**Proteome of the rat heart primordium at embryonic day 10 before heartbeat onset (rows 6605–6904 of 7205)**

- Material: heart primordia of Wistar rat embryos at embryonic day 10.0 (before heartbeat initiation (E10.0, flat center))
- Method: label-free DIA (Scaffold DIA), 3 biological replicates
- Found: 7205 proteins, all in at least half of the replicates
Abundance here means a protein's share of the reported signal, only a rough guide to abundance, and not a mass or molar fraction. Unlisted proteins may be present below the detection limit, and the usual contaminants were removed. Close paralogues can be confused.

Shb (SH2 domain-containing adaptor protein B) [D3ZN31]: 0.96 ppm; Mast4 (Non-specific serine/threonine protein kinase) [M0R3L1]: 0.96 ppm; Pptc7 (Protein phosphatase) [D4A520]: 0.96 ppm; Syvn1 (RING-type E3 ubiquitin transferase) [F7FG68]: 0.96 ppm; Rabgap1l (RAB GTPase-activating protein 1-like) [D3ZKH6]: 0.95 ppm; Itgb3bp (Centromere protein R) [Q5U1Z7]: 0.95 ppm; Adamts1 (A disintegrin and metalloproteinase with thrombospondin motifs 1) [Q9WUQ1]: 0.95 ppm; Dkk3 (Dickkopf WNT-signaling pathway inhibitor 3) [B1H219]: 0.95 ppm; Blzf1 (Golgin-45) [Q6AYB8]: 0.95 ppm; Egfr (Receptor protein-tyrosine kinase) [G3V6K6]: 0.94 ppm; Lypla2 (Acyl-protein thioesterase 2) [Q9QYL8]: 0.94 ppm; Pik3r2 (Phosphatidylinositol 3-kinase regulatory subunit beta) [Q63788]: 0.94 ppm; Gen1 (GEN1 Holliday junction 5' flap endonuclease) [D3ZVS5]: 0.94 ppm; Ccndbp1 (Cyclin-D1-binding protein 1) [Q5BK06]: 0.93 ppm; Egflam (Pikachurin) [B4F785]: 0.93 ppm; Psen2 (Presenilin-2) [O88777]: 0.93 ppm; Trim21 (Tripartite motif protein 21 (Predicted), isoform CRA_a) [D4ACF2]: 0.93 ppm; Prkca (Protein kinase C alpha type) [P05696]: 0.93 ppm; Myzap (Myocardial zonula adherens protein) [Q5EB94]: 0.93 ppm; Wnk2 (Non-specific serine/threonine protein kinase) [D3ZMJ7]: 0.93 ppm.
Dennd5a (DENN domain-containing protein 5A) [G3V7Q0]: 0.92 ppm; Arhgdib (Rho GDP dissociation inhibitor beta) [Q5M860]: 0.92 ppm, seen in 2 of 3; Traip (RCG25586, isoform CRA_a) [B1WC52]: 0.92 ppm; Rpp25 (Ribonuclease P protein subunit p25) [Q5PPN2]: 0.92 ppm, seen in 2 of 3; Ephb1 (Ephrin type-B receptor 1) [P09759]: 0.92 ppm; C17h5orf24 (Similar to human chromosome 5 open reading frame 24) [M0R469]: 0.92 ppm; Coq3 (Ubiquinone biosynthesis O-methyltransferase, mitochondrial) [Q63159]: 0.92 ppm; Nubp1 (Cytosolic Fe-S cluster assembly factor NUBP1) [Q5I0L4]: 0.91 ppm; Otub2 (Ubiquitinyl hydrolase 1) [D3ZAR8]: 0.91 ppm; Senp5l1 (ULP_PROTEASE domain-containing protein) [A0A0G2JZW2]: 0.91 ppm; Arhgap32 (Rho GTPase-activating protein 32) [F1MAK3]: 0.91 ppm; Stard5 (Similar to StAR-related protein 1-4E (Predicted), isoform CRA_a) [D3ZN38]: 0.91 ppm; Acta1 (Actin, alpha skeletal muscle) [P68136]: 0.91 ppm; Klc3 (Kinesin light chain 3) [Q68G30]: 0.91 ppm; Zfp68 (Zinc finger protein 68) [D3ZIP9]: 0.9 ppm; Ldlrap1 (Low density lipoprotein receptor adapter protein 1) [D3ZAR1]: 0.9 ppm; Hmgn2 (Non-histone chromosomal protein HMG-17) [P18437]: 0.9 ppm, seen in 2 of 3; Tceal5 (RCG20041, isoform CRA_a) [M0RDJ7]: 0.9 ppm; Zfp280d (Similar to suppressor of hairy wing homolog 4 isoform 1 (Predicted), isoform CRA_b) [F1M0V0]: 0.9 ppm; Lrrc20 (Leucine-rich repeat-containing 20) [F1LUD9]: 0.9 ppm.
F13b (Coagulation factor XIII B chain) [B1H260]: 0.89 ppm, seen in 2 of 3; Phlpp1 (PH domain leucine-rich repeat protein phosphatase 1) [Q9WTR8]: 0.89 ppm; Atg9a (Autophagy-related protein 9A) [Q5FWU3]: 0.89 ppm; Bahd1 (Bromo adjacent homology domain-containing 1) [D3ZHT3]: 0.89 ppm; Setd1b (Histone-lysine N-methyltransferase SETD1B) [F1LWJ1]: 0.89 ppm; Cfap410 (Cilia and flagella-associated protein 410) [Q5RKG5]: 0.89 ppm; Nefl (Neurofilament light polypeptide) [P19527]: 0.88 ppm; Acad8 (Acyl-CoA dehydrogenase family, member 8) [M0RDK9]: 0.88 ppm; Itga1 (Integrin alpha-1) [P18614]: 0.88 ppm; Homer2 (Homer protein homolog 2) [O88801]: 0.88 ppm; Tprg1l (Tumor protein p63-regulated gene 1-like protein) [A8WCF8]: 0.88 ppm; Pcsk9 (Proprotein convertase subtilisin/kexin type 9) [P59996]: 0.88 ppm; Dact3 (Dishevelled-binding antagonist of beta-catenin 3) [M0R4J7]: 0.88 ppm; Pcdh18 (Protocadherin 18) [F7EKI5]: 0.88 ppm; Lrig2 (Leucine-rich repeats and immunoglobulin-like domains 2) [D3ZQV2]: 0.88 ppm; Prkaa2 (5'-AMP-activated protein kinase catalytic subunit alpha-2) [Q09137]: 0.88 ppm; Coa8 (Cytochrome c oxidase assembly factor 8) [Q32Q90]: 0.88 ppm; Stim2 (Stromal interaction molecule 2) [D4A5X1]: 0.87 ppm; Polr2j (Polymerase (RNA) II (DNA directed) polypeptide J (Predicted)) [D3ZQI0]: 0.87 ppm; Ahi1 (Jouberin) [Q6DTM3]: 0.87 ppm.
Ptges3l1 (Prostaglandin E synthase 3-like 1) [Q5PQL9]: 0.87 ppm, seen in 2 of 3; B3galt6 (Hexosyltransferase) [D3ZQC1]: 0.87 ppm; Rsrp1 (Arginine/serine-rich protein 1) [Q5U2S0]: 0.86 ppm; Cdk10 (Cyclin-dependent kinase 10) [Q4KM47]: 0.86 ppm; Slc25a30 (Kidney mitochondrial carrier protein 1) [Q5PQM9]: 0.86 ppm; Eme1 (Essential meiotic structure-specific endonuclease 1) [D3ZCS5]: 0.86 ppm; Tab3 (TGF-beta-activated kinase 1 (MAP3K7)-binding protein 3) [F1M1D2]: 0.86 ppm; Macrod1 (ADP-ribose glycohydrolase MACROD1) [Q8K4G6]: 0.86 ppm; LOC690813 (Ig kappa chain V-IV region-like) [F1M1R0]: 0.86 ppm; Rtel1 (Regulator of telomere elongation helicase 1) [Q5RJZ1]: 0.85 ppm; O55006 (Protein RoBo-1): 0.85 ppm; Nbeal1 (Neurobeachin-like 1) [F1M6V0]: 0.85 ppm; Sorbs1 (Sorbin and SH3 domain-containing protein 1) [P84109]: 0.84 ppm, seen in 2 of 3; Asb7 (Ankyrin repeat and SOCS box-containing 7) [D3ZVT6]: 0.84 ppm; Sppl2b (Signal peptide peptidase-like 2B) [Q5PQL3]: 0.83 ppm; Dph1 (2-(3-amino-3-carboxypropyl)histidine synthase subunit 1) [B2RYK2]: 0.83 ppm; Dnajb5 (DnaJ heat shock protein family (Hsp40) member B5) [A0A0G2K9H9]: 0.83 ppm; Dnase2 (Deoxyribonuclease-2-alpha) [Q9QZK8]: 0.83 ppm; Hacl1 (2-hydroxyacyl-CoA lyase 1) [Q8CHM7]: 0.83 ppm; Secisbp2 (Selenocysteine insertion sequence-binding protein 2) [Q9QX72]: 0.83 ppm.
Mrps31 (Small ribosomal subunit protein mS31) [B0BN56]: 0.83 ppm; Metap1d (Methionine aminopeptidase) [G3V670]: 0.83 ppm; Clec16a (C-type lectin domain-containing 16A) [A0A0G2KA14]: 0.83 ppm; Mbd2 (Methyl-CpG-binding domain protein 2) [D4A986]: 0.82 ppm; Plekha8 (Pleckstrin homology domain-containing family A member 8) [D3ZY60]: 0.82 ppm; Emcn (Endomucin) [Q6AY82]: 0.82 ppm; LOC100911305 (Methionine--tRNA ligase) [D4A9V7]: 0.82 ppm; RGD1563680 (CDAN1-interacting nuclease 1) [D3ZYC4]: 0.82 ppm; Tal1 (TAL bHLH transcription factor 1, erythroid differentiation factor) [D3Z921]: 0.81 ppm; Zfp878 (Zinc finger protein 878) [A0A0G2KB80]: 0.8 ppm; RGD1309730 (Similar to RIKEN cDNA B230118H07) [F1LQ29]: 0.8 ppm; Kank3 (Ankyrin repeat domain 47 (Predicted)) [B2RYN8]: 0.8 ppm; Atg101 (Autophagy-related protein 101) [Q6AY69]: 0.8 ppm; Znf513 (Zinc finger protein 513) [Q5FWU5]: 0.8 ppm; Ptpn21 (Tyrosine-protein phosphatase non-receptor type 21) [Q62728]: 0.8 ppm; Commd9 (COMM domain containing 9, isoform CRA_a) [Q3MIE7]: 0.8 ppm; Miga2 (Mitoguardin 2) [A0A0G2KAE6]: 0.8 ppm; Rac2 (Rac family small GTPase 2) [Q5U1Y2]: 0.8 ppm; Amotl2 (Angiomotin-like protein 2) [G3V735]: 0.8 ppm; Amotl1 (Angiomotin-like 1) [F1LZQ6]: 0.8 ppm.
Ap3m2 (AP-3 complex subunit mu-2) [P53678]: 0.8 ppm; Gnptg (Gnptg protein) [B0BNH1]: 0.8 ppm; Vps37a (Similar to DNA segment, Chr 8, ERATO Doi 531, expressed, isoform CRA_c) [Q4V794]: 0.8 ppm; Q5XII8 (Protein C1orf43 homolog): 0.79 ppm; Nphp3 (Nephrocystin 3) [D4A1W7]: 0.79 ppm; Tbc1d25 (Ornithine aminotransferase-like 1 (Predicted)) [B1WBS1]: 0.79 ppm; Stat6 (Signal transducer and activator of transcription) [Q1KQ07]: 0.79 ppm; Tatdn2 (Similar to TatD DNase domain containing 2) [D3ZT26]: 0.79 ppm; Col11a1 (Collagen alpha-1(XI) chain) [P20909]: 0.78 ppm; Adam9 (ADAM metallopeptidase domain 9) [E9PTA4]: 0.78 ppm; St3gal2 (CMP-N-acetylneuraminate-beta-galactosamide-alpha-2,3-sialyltransferase 2) [Q11205]: 0.78 ppm; Tedc2 (LOC100158225 protein) [B2GV34]: 0.78 ppm; Sh3bp2 (SH3-domain-binding protein 2) [F1LS93]: 0.78 ppm; Tnks (Poly [ADP-ribose] polymerase) [D3Z8Q6]: 0.78 ppm; Map3k11 (Mitogen-activated protein kinase kinase kinase 11) [Q66HA1]: 0.78 ppm; Cnksr3 (Connector enhancer of kinase suppressor of ras 3) [Q5SGD7]: 0.78 ppm; Slc25a29 (Mitochondrial basic amino acids transporter) [Q5HZE0]: 0.78 ppm; Gsdme (Gasdermin E) [F1MAG0]: 0.77 ppm; Borcs6 (BLOC-1-related complex subunit 6) [Q66H43]: 0.77 ppm; Sergef (Secretion-regulating guanine nucleotide exchange factor) [D3ZN16]: 0.77 ppm.
Polr1h (DNA-directed RNA polymerase I subunit RPA12) [Q6MFY5]: 0.76 ppm; Supt7l (SPT7-like, STAGA complex subunit gamma) [B5DF66]: 0.76 ppm; Celsr1 (Cadherin, EGF LAG seven-pass G-type receptor 1) [F1MAS4]: 0.76 ppm; M0RDY2 (Uncharacterized protein): 0.76 ppm; C4b (C4a anaphylatoxin) [Q6MG90]: 0.76 ppm; Ccnf (Cyclin-F) [Q8K4F8]: 0.76 ppm; Sipa1l2 (Signal-induced proliferation-associated 1-like protein 2) [Q5JCS6]: 0.76 ppm; Elf1 (E74-like ETS transcription factor 1) [G3V9V2]: 0.75 ppm; Fance (FA complementation group E) [F1M286]: 0.74 ppm; Cer1 (Cerberus 1, DAN family BMP antagonist) [B0BN87]: 0.74 ppm; Fgd5 (FYVE, RhoGEF and PH domain-containing 5) [F1LTE6]: 0.74 ppm; Cdk16 (Cyclin-dependent kinase 16) [Q63686]: 0.74 ppm; Zfp182 (Zinc finger protein 182) [M0RBY6]: 0.74 ppm, seen in 2 of 3; E2f6 (E2F transcription factor 6) [D4ACR8]: 0.74 ppm; Dgkd (Diacylglycerol kinase) [F1M5T2]: 0.74 ppm; Fam8a1 (Family with sequence similarity 8, member A1) [D4ACR7]: 0.73 ppm; Zfp869 (RCG38640, isoform CRA_a) [D3ZKK4]: 0.73 ppm; Ap5z1 (Adaptor related protein complex 5 subunit zeta 1) [A0A0G2JYJ5]: 0.73 ppm; Pou3f1 (POU domain, class 3, transcription factor 1) [P20267]: 0.73 ppm; RGD1310951 (Similar to RIKEN cDNA E130308A19) [D3ZA11]: 0.73 ppm.
RGD1563352 (Similar to ribosomal protein S11) [D3ZYK5]: 0.73 ppm; Igsf8 (Immunoglobulin superfamily, member 8) [A0A140TAA1]: 0.73 ppm; Bfar (Bifunctional apoptosis regulator) [Q5PQN2]: 0.73 ppm; Ptp4a2 (Protein tyrosine phosphatase type IVA 2) [Q6P9X4]: 0.72 ppm; Aldh1l2 (10-formyltetrahydrofolate dehydrogenase) [D3ZTP0]: 0.72 ppm; Kalrn (Kalirin) [P97924]: 0.72 ppm; Fhod3 (Formin homology 2 domain-containing 3) [F1LQJ2]: 0.72 ppm; Fli1 (Fli-1 proto-oncogene, ETS transcription factor) [Q4Z8P1]: 0.72 ppm; Gins2 (DNA replication complex GINS protein PSF2) [D3ZSY6]: 0.71 ppm; Epg5 (Ectopic P-granules autophagy protein 5 homolog) [A0A0G2JZ84]: 0.71 ppm; LOC100911101 (Leucine-rich repeat-containing 10 (Predicted)) [D4AAU8]: 0.71 ppm; Vwf (von Willebrand factor) [Q62935]: 0.71 ppm; Wwc1 (WW and C2 domain-containing 1) [F1M6U0]: 0.71 ppm; Ttyh3 (Protein tweety homolog) [A0A0G2K0W3]: 0.71 ppm; Thap4 (Peroxynitrite isomerase THAP4) [Q642B6]: 0.7 ppm; Lin37 (Lin-37 DREAM MuvB core complex component) [D4A503]: 0.7 ppm; Tmem9b (TMEM9 domain family, member B) [F1LQ83]: 0.7 ppm; Dmtf1 (Cyclin-D-binding Myb-like transcription factor 1) [Q66HG1]: 0.7 ppm; Fbxl3 (F-box and leucine-rich repeat protein 3) [G3V9P4]: 0.7 ppm; Lmx1b (LIM homeobox transcription factor 1 beta) [G3V877]: 0.7 ppm.
Tmem65 (Transmembrane protein 65) [F1LQZ0]: 0.7 ppm; Stim1 (Stromal interaction molecule 1) [P84903]: 0.69 ppm; Mier2 (MIER family member 2) [A0A0G2JT20]: 0.69 ppm; Rbm42 (RNA-binding protein 42) [Q6AXT7]: 0.69 ppm; Abcc4 (ATP-binding cassette subfamily C member 4) [F1M3J4]: 0.69 ppm; Twist2 (Twist-related protein 2) [P97831]: 0.69 ppm; Ddhd2 (DDHD domain-containing 2) [D3ZJ91]: 0.69 ppm; LOC102556347 (Carbonyl reductase) [A0A0G2K658]: 0.69 ppm; Med7 (Mediator of RNA polymerase II transcription subunit 7) [D4A7V2]: 0.68 ppm; Scube3 (Signal peptide, CUB domain and EGF-like domain-containing 3) [F1LV96]: 0.68 ppm; RGD1304624 (Similar to RIKEN cDNA 2700097O09) [D4A3D3]: 0.68 ppm; Pax2 (Paired box 2) [D4ACZ2]: 0.68 ppm; Cenpl (Centromere protein L) [Q3ZAU7]: 0.68 ppm; P16391 (RT1 class I histocompatibility antigen, AA alpha chain): 0.67 ppm; Gdap1l1 (Ganglioside-induced differentiation-associated protein 1-like 1) [B4F774]: 0.67 ppm; Itsn2 (Intersectin 2) [M0R7A6]: 0.67 ppm; Malt1 (MALT1 paracaspase) [D4A980]: 0.67 ppm; Ripk3 (Receptor-interacting serine/threonine-protein kinase 3) [Q9Z2P5]: 0.67 ppm; Lmcd1 (LIM and cysteine-rich domains 1) [Q6AYF2]: 0.67 ppm; Klhdc3 (Kelch domain-containing protein 3) [Q6AYI2]: 0.67 ppm.
Poli (DNA polymerase iota) [D4A8I8]: 0.67 ppm; Zbtb12 (Ng35 protein) [B5DFJ8]: 0.67 ppm; Zfyve26 (Zinc finger FYVE domain-containing protein 26) [D4A8G9]: 0.67 ppm; Postn (Periostin) [D3ZAF5]: 0.66 ppm; Smad6 (Mothers against decapentaplegic homolog) [D3ZAQ2]: 0.66 ppm, seen in 2 of 3; Srr (Serine racemase) [Q76EQ0]: 0.66 ppm; Dip2a (Disco-interacting protein 2 homolog A) [F1LZ43]: 0.66 ppm; Rnase4 (Ribonuclease 4) [O55004]: 0.66 ppm; Lig4 (DNA ligase) [D4A0U6]: 0.65 ppm; Pfkfb1 (6-phosphofructo-2-kinase/fructose-2,6-bisphosphatase 1) [P07953]: 0.65 ppm; Pycard (PYD and CARD domain-containing) [G3V8L1]: 0.65 ppm; Rab38 (Ras-related protein Rab) [Q63483]: 0.65 ppm; Peak1 (Pseudopodium-enriched atypical kinase 1) [D4A563]: 0.65 ppm; Top1mt (DNA topoisomerase I, mitochondrial) [Q6IM78]: 0.65 ppm; Nfatc1 (Nuclear factor of-activated T-cells 1) [D3ZE20]: 0.65 ppm; Vezf1 (Vascular endothelial zinc finger 1) [F1M8R0]: 0.65 ppm; Mtss1 (MTSS I-BAR domain-containing 1) [D3ZYM5]: 0.65 ppm; Lrch2 (Leucine-rich repeats and calponin homology domain-containing 2) [D4A456]: 0.64 ppm; Papss2 (3'-phosphoadenosine-5'-phosphosulfate synthase) [A0A0G2K950]: 0.64 ppm; Tead1 (TEA domain transcription factor 1) [A0A0G2K2N3]: 0.64 ppm.
Mrpl20 (Mitochondrial ribosomal protein L20) [B2GV62]: 0.64 ppm, seen in 2 of 3; Optn (Optineurin) [Q8R5M4]: 0.64 ppm; Atp11b (Phospholipid-transporting ATPase) [A0A0G2K3P7]: 0.64 ppm; Afmid (Kynurenine formamidase) [M0RC77]: 0.64 ppm; Usp12 (Ubiquitin-specific peptidase 12) [A0A0G2QC35]: 0.64 ppm; Gjc1 (Gap junction gamma-1 protein) [A4GG66]: 0.64 ppm; Pop5 (Ribonuclease P/MRP protein subunit POP5) [D3ZY31]: 0.63 ppm, seen in 2 of 3; Tulp3 (Tubby-like protein) [F1M656]: 0.63 ppm; Zmym3 (Zinc finger MYM-type-containing 3) [E9PTE5]: 0.63 ppm; Slit2 (Slit homolog 2 protein) [Q9WVC1]: 0.63 ppm; Clec10a (C-type lectin domain family 10 member A) [P49301]: 0.63 ppm; Galnt12 (Polypeptide N-acetylgalactosaminyltransferase) [D4A849]: 0.63 ppm; Tmem132e (Transmembrane protein 132E) [A0A096MJF9]: 0.63 ppm; Camkk2 (Calcium/calmodulin-dependent protein kinase kinase 2) [O88831]: 0.63 ppm; Thnsl2 (Threonine synthase-like 2) [Q5M7T9]: 0.63 ppm; Prkcz (Protein kinase C zeta type) [P09217]: 0.62 ppm; Gdap2 (Ganglioside-induced differentiation-associated-protein 2) [Q66H63]: 0.62 ppm; Pwwp3b (Melanoma associated antigen (Mutated) 1-like 1) [B5DEG0]: 0.62 ppm; Kctd2 (Potassium channel tetramerization domain-containing 2) [F1M5Q3]: 0.62 ppm; Noa1 (MMR_HSR1 domain containing protein RGD1359460, isoform CRA_a) [A0A0G2K602]: 0.62 ppm.
Cgref1 (Cell growth regulator with EF hand domain protein 1) [P97586]: 0.61 ppm, seen in 2 of 3; Pex7 (Peroxin-7) [Q498S5]: 0.61 ppm; Dennd1a (DENN domain-containing 1A) [A0A0G2K6J1]: 0.61 ppm; Lyrm7 (Complex III assembly factor LYRM7) [B4F7A1]: 0.61 ppm; Mcrip2 (MAPK-regulated co-repressor-interacting protein 2) [D3ZM07]: 0.61 ppm; Apba2 (Amyloid-beta A4 precursor protein-binding family A member 2) [O35431]: 0.6 ppm; Mgp (Matrix Gla protein) [P08494]: 0.6 ppm; Hrob (Homologous recombination OB-fold protein) [Q6GX86]: 0.6 ppm; Gfod2 (Glucose-fructose oxidoreductase domain-containing 2) [B1WBV3]: 0.6 ppm; Tbc1d9 (TBC1 domain family member 9) [A0A0G2K9K0]: 0.6 ppm; Itga2 (Integrin subunit alpha 2) [A0A0G2K470]: 0.6 ppm; Commd6 (COMM domain-containing 6) [D4A8E7]: 0.6 ppm; Asxl1 (ASXL transcriptional regulator 1) [A0A0G2JU33]: 0.6 ppm; Cbx8 (Chromobox 8) [Q4FZS1]: 0.6 ppm; Gmip (Gem-interacting protein) [D3ZA46]: 0.59 ppm; Nkx2-5 (Homeobox protein Nkx-2.5) [O35767]: 0.59 ppm; Rhod (Ras homolog family member D) [D4ADM8]: 0.59 ppm; Phf20l1 (PHD finger protein 20-like protein 1) [Q4V9H5]: 0.59 ppm; Pde3b (cGMP-inhibited 3',5'-cyclic phosphodiesterase 3B) [Q63085]: 0.59 ppm; Bbs9 (Bardet-Biedl syndrome 9) [F1M285]: 0.59 ppm.
Dmd (Dystrophin) [P11530]: 0.58 ppm; Bdh1 (D-beta-hydroxybutyrate dehydrogenase, mitochondrial) [P29147]: 0.58 ppm; Sfmbt1 (Scm-like with four MBT domains protein 1) [Q9JMD2]: 0.58 ppm; Rnf141 (RING finger protein 141) [Q6IV57]: 0.58 ppm; Nhlrc3 (NHL repeat-containing 3) [D4A2F6]: 0.58 ppm; Jun (Transcription factor Jun) [P17325]: 0.58 ppm; Hsd3b6 (3 beta-hydroxysteroid dehydrogenase/Delta 5-->4-isomerase type 4) [Q62878]: 0.58 ppm, seen in 2 of 3; AABR07028748.1 (Gp_dh_N domain-containing protein) [F1M269]: 0.58 ppm; Acvr1b (Activin receptor type-1B) [P80202]: 0.57 ppm; Rftn1 (Raftlin lipid raft linker 1) [G3V7I2]: 0.57 ppm; Adgrl1 (Adhesion G protein-coupled receptor L1) [O88917]: 0.57 ppm; Fam118b (Protein FAM118B) [Q4QQT2]: 0.57 ppm; Spp1 (Osteopontin) [P08721]: 0.56 ppm; F1LXY6 (Ig-like domain-containing protein): 0.56 ppm; Gramd1a (Protein Aster-A) [Q3KR56]: 0.56 ppm; Actr3b (Actin-related protein 3B) [F1LY09]: 0.56 ppm, seen in 2 of 3; Ina (Alpha-internexin) [P23565]: 0.56 ppm; Entpd1 (Ectonucleoside triphosphate diphosphohydrolase 1) [P97687]: 0.56 ppm; Prkch (Protein kinase C eta type) [Q64617]: 0.55 ppm; Dcaf6 (DDB1 and CUL4-associated factor 6) [D4A8L4]: 0.55 ppm.
Metrn (Meteorin) [Q5Q0T9]: 0.55 ppm; Cnot6l (Poly(A)-specific ribonuclease) [F1M642]: 0.55 ppm; LOC100361087 (Carboxyl-terminal PDZ ligand of neuronal nitric oxide synthase protein) [F1M9N8]: 0.55 ppm; Cox19 (Cytochrome c oxidase assembly factor COX19) [D3ZIS5]: 0.55 ppm; RGD1561149 (Similar to mKIAA1522 protein) [D3ZQK5]: 0.55 ppm; Sema3a (Semaphorin-3A) [Q63548]: 0.55 ppm; Prag1 (Inactive tyrosine-protein kinase PRAG1) [D3ZMK9]: 0.55 ppm; Nudt19 (Acyl-coenzyme A diphosphatase NUDT19) [Q6AYD9]: 0.54 ppm, seen in 2 of 3; Lrch1 (Leucine-rich repeats and calponin homology domain-containing 1) [B2GV98]: 0.54 ppm; Syngr1 (Synaptogyrin-1) [Q62876]: 0.54 ppm; Cxcr4 (C-X-C chemokine receptor type 4) [O08565]: 0.54 ppm; Sox17 (SRY-box containing gene 17 (Predicted), isoform CRA_a) [G3V923]: 0.54 ppm; Vnn1 (Vanin 1) [Q4KLZ0]: 0.53 ppm, seen in 2 of 3; Rpain (RPA-interacting protein) [Q4G2Y1]: 0.53 ppm; Atxn7l3 (Ataxin-7-like protein 3) [D4A5H7]: 0.53 ppm; Zfp347 (Zinc finger protein 347) [F1LNZ3]: 0.53 ppm; Tfb1m (Dimethyladenosine transferase 1, mitochondrial) [Q811P6]: 0.53 ppm; Cenpt (Centromere protein T) [Q561R1]: 0.53 ppm; Ncoa1 (Nuclear receptor coactivator) [D4A3Q3]: 0.53 ppm; Vgll4 (Vestigial like 4 (Drosophila)) [Q5BJP0]: 0.53 ppm.
Tdrp (Testis development-related protein) [Q498E2]: 0.52 ppm; Ydjc (Carbohydrate deacetylase) [G3V683]: 0.52 ppm; Gucy1b1 (Guanylate cyclase soluble subunit beta-1) [P20595]: 0.52 ppm; Hand2 (Heart- and neural crest derivatives-expressed protein 2) [P61295]: 0.52 ppm; Ppt1 (Palmitoyl-protein thioesterase 1) [P45479]: 0.52 ppm, seen in 2 of 3; Plat (Tissue-type plasminogen activator) [P19637]: 0.52 ppm; Ahcyl2 (Adenosylhomocysteinase-like 2) [D3ZWL6]: 0.52 ppm; Pdlim2 (PDZ and LIM domain protein 2) [Q6AYD6]: 0.52 ppm; Naglu (N-acetyl-alpha-glucosaminidase) [D3ZZL3]: 0.52 ppm; Irak1 (Interleukin-1 receptor-associated kinase 1) [B2RYH5]: 0.52 ppm; Txndc11 (Thioredoxin domain-containing 11) [B2RYB1]: 0.52 ppm; Rasa2 (Ras GTPase-activating protein 2) [Q63713]: 0.52 ppm; Bmper (BMP-binding endothelial regulator) [F1M661]: 0.51 ppm; Hspb3 (Heat shock protein beta-3) [Q9QZ58]: 0.51 ppm; Npnt (Nephronectin) [A0A0G2K8C1]: 0.51 ppm; Dcun1d4 (DCN1-like protein) [A0A0G2JUZ4]: 0.51 ppm; Fbxo7 (F-box only protein 7) [Q68FS3]: 0.51 ppm; Prdm5 (Zinc finger protein) [D3ZRZ9]: 0.51 ppm; Aggf1 (Angiogenic factor with G patch and FHA domains 1) [F1MAK0]: 0.51 ppm; Tcea3 (Transcription elongation factor A (SII), 3) [Q5BK74]: 0.51 ppm.